Title: 2-Octenedioic acid

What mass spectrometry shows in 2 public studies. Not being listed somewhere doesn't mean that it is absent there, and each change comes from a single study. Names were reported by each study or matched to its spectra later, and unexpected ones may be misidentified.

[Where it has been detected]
- clear cell renal cell carcinoma (Homo sapiens)  1 study
- kidney (Homo sapiens)  1 study
- cultured cells (Trypanosoma brucei brucei)  1 study